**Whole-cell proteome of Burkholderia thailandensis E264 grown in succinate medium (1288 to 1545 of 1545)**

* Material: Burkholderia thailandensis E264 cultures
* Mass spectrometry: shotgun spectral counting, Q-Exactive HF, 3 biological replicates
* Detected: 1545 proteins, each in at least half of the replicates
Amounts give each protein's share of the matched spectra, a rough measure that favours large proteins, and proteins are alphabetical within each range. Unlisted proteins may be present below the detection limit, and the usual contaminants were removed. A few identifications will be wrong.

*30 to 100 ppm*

| gene or accession | name |
| --- | --- |
| apaH | Bis(5'-nucleosyl)-tetraphosphatase, symmetrical |
| aroK | Shikimate kinase |
| astB | N-succinylarginine dihydrolase |
| azoR | FMN-dependent NADH:quinone oxidoreductase |
| bioB | Biotin synthase |
| bopE | Guanine nucleotide exchange factor BopE |
| BTH_I1463 | Putative pre-16S rRNA nuclease |
| BTH_I2043 | Putative phosphoenolpyruvate synthase regulatory protein |
| BTH_II0599 | Probable inner membrane protein BTH_II0599 |
| BTH_II1201 | PKHD-type hydroxylase BTH_II1201 |
| dapF | Diaminopimelate epimerase |
| glnD | Bifunctional uridylyltransferase/uridylyl-removing enzyme |
| ihfB | Integration host factor subunit beta |
| ispD | 2-C-methyl-D-erythritol 4-phosphate cytidylyltransferase |
| kdpC | Potassium-transporting ATPase KdpC subunit |
| lpxK | Tetraacyldisaccharide 4'-kinase |
| miaA | tRNA dimethylallyltransferase |
| msbA | ATP-dependent lipid A-core flippase |
| nuoH | NADH-quinone oxidoreductase subunit H |
| pcm | Protein-L-isoaspartate O-methyltransferase |
| pyrD | Dihydroorotate dehydrogenase (quinone) |
| rbfA | Ribosome-binding factor A |
| rimM | Ribosome maturation factor RimM |
| rsmH | Ribosomal RNA small subunit methyltransferase H |
| thrB | Homoserine kinase |
| ubiD | 3-octaprenyl-4-hydroxybenzoate carboxy-lyase |
| WP_004189144.1 | nuclear transport factor 2 family protein |
| WP_004192898.1 | large conductance mechanosensitive channel protein MscL |
| WP_004193229.1 | NUDIX hydrolase |
| WP_004194130.1 | division/cell wall cluster transcriptional repressor MraZ |
| WP_004194370.1 | phospho-N-acetylmuramoyl-pentapeptide-transferase [pseudomallei group] |
| WP_004196837.1 | cold-shock protein |
| WP_004521332.1 | Bax inhibitor-1/YccA family protein |
| WP_006025804.1 | RNA polymerase sigma factor RpoE |
| WP_009888227.1 | Lrp/AsnC family transcriptional regulator |
| WP_009888505.1 | thiamine phosphate synthase |
| WP_009888506.1 | ABC transporter ATP-binding protein |
| WP_009888631.1 | SAM-dependent methyltransferase |
| WP_009888704.1 | CYTH domain-containing protein |
| WP_009888710.1 | ribulose-phosphate 3-epimerase |
| WP_009888789.1 | peroxiredoxin |
| WP_009888941.1 | hypothetical protein |
| WP_009888965.1 | type II 3-dehydroquinate dehydratase |
| WP_009888976.1 | shikimate dehydrogenase |
| WP_009889024.1 | 16S rRNA (uracil(1498)-N(3))-methyltransferase |
| WP_009889047.1 | ferric iron uptake transcriptional regulator |
| WP_009889178.1 | site-specific recombinase |
| WP_009889223.1 | glycolate oxidase subunit GlcE |
| WP_009889268.1 | HAD-IB family hydrolase |
| WP_009889361.1 | proline dehydrogenase family protein |
| WP_009889447.1 | 2-hydroxychromene-2-carboxylate isomerase |
| WP_009889504.1 | WYL domain-containing protein |
| WP_009889602.1 | polysaccharide biosynthesis protein |
| WP_009889628.1 | DUF1439 domain-containing protein |
| WP_009889694.1 | sn-glycerol-3-phosphate ABC transporter ATP-binding protein UgpC |
| WP_009889732.1 | MHS family MFS transporter |
| WP_009889745.1 | RdgB/HAM1 family non-canonical purine NTP pyrophosphatase |
| WP_009889827.1 | phosphoglycolate phosphatase |
| WP_009889901.1 | CobD/CbiB family protein |
| WP_009889950.1 | ferredoxin family protein |
| WP_009889979.1 | RluA family pseudouridine synthase |
| WP_009889980.1 | HAD-IA family hydrolase |
| WP_009889985.1 | DUF177 domain-containing protein |
| WP_009890021.1 | pyridoxine 5'-phosphate synthase |
| WP_009890031.1 | GAF domain-containing protein |
| WP_009890040.1 | ABC transporter ATP-binding protein/permease |
| WP_009890051.1 | LLM class flavin-dependent oxidoreductase |
| WP_009890134.1 | competence/damage-inducible protein A |
| WP_009890138.1 | nitrogen regulation protein NR(I) |
| WP_009890200.1 | gamma carbonic anhydrase family protein |
| WP_009890303.1 | efflux RND transporter permease subunit |
| WP_009890304.1 | efflux RND transporter periplasmic adaptor subunit |
| WP_009890319.1 | hypothetical protein |
| WP_009890326.1 | transketolase |
| WP_009890342.1 | type I methionyl aminopeptidase |
| WP_009890350.1 | extracellular solute-binding protein |
| WP_009890360.1 | patatin-like phospholipase family protein |
| WP_009890404.1 | DNA repair protein RadA |
| WP_009890411.1 | cardiolipin synthase |
| WP_009890431.1 | peptide deformylase |
| WP_009890445.1 | di-trans,poly-cis-decaprenylcistransferase |
| WP_009890449.1 | RIP metalloprotease RseP |
| WP_009890603.1 | MarR family transcriptional regulator |
| WP_009890613.1 | HPF/RaiA family ribosome-associated protein |
| WP_009890683.1 | mechanosensitive ion channel |
| WP_009890688.1 | membrane protein |
| WP_009890689.1 | PsiF family protein |
| WP_009890743.1 | formyltransferase |
| WP_009890744.1 | glycosyltransferase |
| WP_009890751.1 | glycosyltransferase family 39 protein |
| WP_009890851.1 | hypothetical protein |
| WP_009890853.1 | ATP-dependent DNA helicase |
| WP_009890860.1 | peptidoglycan editing factor PgeF |
| WP_009890934.1 | efflux transporter outer membrane subunit |
| WP_009890952.1 | MFS transporter |
| WP_009890954.1 | D-glycerate dehydrogenase |
| WP_009891021.1 | tryptophan 7-halogenase |
| WP_009891068.1 | alpha/beta fold hydrolase |
| WP_009891148.1 | precorrin-8X methylmutase |
| WP_009891182.1 | cob(I)yrinic acid a,c-diamide adenosyltransferase |
| WP_009891556.1 | MerR family transcriptional regulator |
| WP_009891557.1 | integration host factor subunit alpha |
| WP_009891664.1 | inositol 2-dehydrogenase |
| WP_009891798.1 | PHB depolymerase family esterase |
| WP_009891801.1 | MFS transporter |
| WP_009891863.1 | aldose 1-epimerase |
| WP_009891890.1 | polyphosphate kinase 1 |
| WP_009891953.1 | biotin-independent malonate decarboxylase subunit beta |
| WP_009891974.1 | hypothetical protein |
| WP_009892039.1 | AAA family ATPase |
| WP_009892042.1 | exodeoxyribonuclease V subunit gamma |
| WP_009892043.1 | FUSC family protein |
| WP_009892049.1 | ABC transporter ATP-binding protein |
| WP_009892061.1 | MdtA/MuxA family multidrug efflux RND transporter periplasmic adaptor subunit |
| WP_009892062.1 | MdtB/MuxB family multidrug efflux RND transporter permease subunit |
| WP_009892120.1 | DUF2863 family protein, partial |
| WP_009892128.1 | carboxypeptidase family protein |
| WP_009892139.1 | phosphotransferase |
| WP_009892157.1 | NADH-quinone oxidoreductase subunit L |
| WP_009892237.1 | DUF924 domain-containing protein |
| WP_009892361.1 | VOC family protein |
| WP_009892388.1 | hypothetical protein |
| WP_009892427.1 | alpha,alpha-trehalose-phosphate synthase (UDP-forming) |
| WP_009892433.1 | ABC transporter permease subunit |
| WP_009892434.1 | hypothetical protein |
| WP_009892435.1 | HAMP domain-containing protein |
| WP_009892495.1 | cobyric acid synthase |
| WP_009892526.1 | phosphoadenylyl-sulfate reductase |
| WP_009892564.1 | ABC transporter ATP-binding protein |
| WP_009892571.1 | peptidylprolyl isomerase |
| WP_009892624.1 | GntR family transcriptional regulator |
| WP_009892681.1 | AMP-binding protein |
| WP_009892704.1 | kynureninase |
| WP_009892712.1 | benzoylformate decarboxylase |
| WP_009892737.1 | S-formylglutathione hydrolase |
| WP_009892909.1 | 4-hydroxythreonine-4-phosphate dehydrogenase PdxA |
| WP_009892917.1 | phosphotransferase |
| WP_009892940.1 | FmdB family transcriptional regulator |
| WP_009892947.1 | HIT family protein |
| WP_009892964.1 | EcsC family protein |
| WP_009892966.1 | CHRD domain-containing protein |
| WP_009892982.1 | amino acid--[acyl-carrier-protein] ligase |
| WP_009893045.1 | lipopolysaccharide transport periplasmic protein LptA |
| WP_009893139.1 | SCO family protein |
| WP_009893146.1 | SURF1 family protein |
| WP_009893148.1 | cytochrome c oxidase subunit 3 |
| WP_009893155.1 | cytochrome c oxidase subunit I |
| WP_009893183.1 | accessory factor UbiK family protein |
| WP_009893198.1 | enoyl-CoA hydratase/isomerase family protein |
| WP_009893214.1 | YbeD family protein |
| WP_009893220.1 | alpha/beta hydrolase |
| WP_009893242.1 | enoyl-CoA hydratase/isomerase family protein |
| WP_009893280.1 | SDR family oxidoreductase |
| WP_009893291.1 | copper homeostasis protein CutC |
| WP_009893323.1 | VOC family protein |
| WP_009893333.1 | Lrp/AsnC family transcriptional regulator |
| WP_009893455.1 | complex I NDUFA9 subunit family protein |
| WP_009893474.1 | ABC transporter permease subunit |
| WP_009893519.1 | coniferyl aldehyde dehydrogenase |
| WP_009893548.1 | lauroyl acyltransferase |
| WP_009893553.1 | DUF484 family protein |
| WP_009893577.1 | nucleoid occlusion factor SlmA |
| WP_009893617.1 | rod shape-determining protein MreC |
| WP_009893636.1 | 16S rRNA (cytosine(967)-C(5))-methyltransferase RsmB |
| WP_009893645.1 | thioredoxin family protein |
| WP_009893768.1 | type VI secretion system tip protein VgrG |
| WP_009893784.1 | phosphocholine cytidylyltransferase family protein |
| WP_009893972.1 | 23S rRNA (adenine(2030)-N(6))-methyltransferase RlmJ |
| WP_009894016.1 | MFS transporter |
| WP_009894030.1 | iron-sulfur cluster-binding protein |
| WP_009894058.1 | ACP S-malonyltransferase |
| WP_009894100.1 | PAS domain-containing methyl-accepting chemotaxis protein |
| WP_009894102.1 | IclR family transcriptional regulator |
| WP_009894103.1 | TetR/AcrR family transcriptional regulator |
| WP_009894119.1 | helical backbone metal receptor |
| WP_009894243.1 | glycosyltransferase |
| WP_009894351.1 | alpha-ketoacid dehydrogenase subunit beta |
| WP_009894469.1 | alpha/beta fold hydrolase |
| WP_009894485.1 | DNA-binding protein |
| WP_009894511.1 | nuclear transport factor 2 family protein |
| WP_009894587.1 | 3-oxoacid CoA-transferase subunit A |
| WP_009894721.1 | fimbrial biogenesis outer membrane usher protein |
| WP_009894733.1 | type VI secretion system protein TssL, long form |
| WP_009894751.1 | type VI secretion system ImpA family N-terminal domain-containing protein |
| WP_009894793.1 | flagellin |
| WP_009894851.1 | flagellar basal body P-ring formation chaperone FlgA |
| WP_009894880.1 | pyruvate kinase |
| WP_009894934.1 | SDR family oxidoreductase |
| WP_009895222.1 | OXA-42 family class D beta-lactamase |
| WP_009895412.1 | BON domain-containing protein |
| WP_009895432.1 | cysteine hydrolase |
| WP_009895495.1 | acetolactate synthase large subunit |
| WP_009895505.1 | hybrid sensor histidine kinase/response regulator |
| WP_009895512.1 | hybrid sensor histidine kinase/response regulator |
| WP_009895562.1 | hypothetical protein |
| WP_009895628.1 | RES family NAD+ phosphorylase |
| WP_009895637.1 | amino acid adenylation domain-containing protein |
| WP_009895647.1 | 4-hydroxy-2-oxovalerate aldolase |
| WP_009895675.1 | hemolysin family protein |
| WP_009895848.1 | phosphoribosylanthranilate isomerase |
| WP_009895905.1 | L-seryl-tRNA(Sec) selenium transferase |
| WP_009896074.1 | GNAT family N-acetyltransferase |
| WP_009896256.1 | phosphoenolpyruvate--protein phosphotransferase |
| WP_009896345.1 | DUF2827 domain-containing protein |
| WP_009896622.1 | hypothetical protein |
| WP_009896746.1 | SDR family oxidoreductase |
| WP_009896951.1 | NUDIX hydrolase |
| WP_009897264.1 | FAD-binding oxidoreductase |
| WP_009897356.1 | GTP cyclohydrolase II |
| WP_009897374.1 | IS256 family transposase |
| WP_009897404.1 | Zn-dependent hydrolase |
| WP_009897538.1 | cytochrome c |
| WP_009897601.1 | hypothetical protein |
| WP_009897675.1 | SDR family NAD(P)-dependent oxidoreductase |
| WP_009897694.1 | YcaO-like family protein |
| WP_009897705.1 | MoaD/ThiS family protein |
| WP_009897719.1 | DUF427 domain-containing protein |
| WP_009897740.1 | MOSC N-terminal beta barrel domain-containing protein |
| WP_009897760.1 | 5-carboxymethyl-2-hydroxymuconate semialdehyde dehydrogenase |
| WP_009897788.1 | DUF3564 domain-containing protein |
| WP_009897833.1 | YodC family protein |
| WP_009897840.1 | two-component sensor histidine kinase |
| WP_009898028.1 | M28 family metallopeptidase |
| WP_009899773.1 | Hsp20/alpha crystallin family protein |
| WP_009902262.1 | ABC transporter permease subunit |
| WP_009902790.1 | monovalent cation:proton antiporter family protein |
| WP_009904186.1 | hypothetical protein |
| WP_009908017.1 | glycosyltransferase family 9 protein |
| WP_009908504.1 | molybdopterin-dependent oxidoreductase |
| WP_011400768.1 | NAD(P)/FAD-dependent oxidoreductase |
| WP_011400801.1 | fimbria/pilus periplasmic chaperone |
| WP_011400805.1 | type VI secretion system tip protein VgrG |
| WP_011400997.1 | formate dehydrogenase accessory protein FdhE |
| WP_011401199.1 | cation:proton antiporter |
| WP_011401219.1 | MFS transporter |
| WP_011401317.1 | amino acid permease |
| WP_011401388.1 | patatin-like phospholipase family protein |
| WP_011401878.1 | substrate-binding domain-containing protein |
| WP_011402011.1 | ATP-dependent DNA helicase RecG |
| WP_011402030.1 | sulfotransferase family 2 domain-containing protein |
| WP_011402415.1 | cell division protein ZapE |
| WP_011402441.1 | 3D-(3,5/4)-trihydroxycyclohexane-1,2-dione acylhydrolase (decyclizing) |
| WP_011402465.1 | contact-dependent inhibition toxin BcpA |
| WP_011402471.1 | GIY-YIG nuclease family protein |
| WP_011402533.1 | phosphoglycolate phosphatase |
| WP_011402570.1 | preprotein translocase subunit SecE |
| WP_025369341.1 | phosphoribosyltransferase |
| WP_025369414.1 | hypothetical protein |
| WP_025370024.1 | transglycosylase domain-containing protein |
| WP_025404098.1 | hypothetical protein |
| WP_025404099.1 | RNA methyltransferase |
| WP_025404110.1 | GNAT family N-acetyltransferase |
| WP_038707761.1 | hypothetical protein |
| WP_038707867.1 | hypothetical protein |
| WP_043288998.1 | DUF3396 domain-containing protein |
| WP_080511315.1 | thiamine pyrophosphate-binding protein |
| WP_099975708.1 | RiPP maturation radical SAM C-methyltransferase |
| ydiU | Protein nucleotidyltransferase YdiU |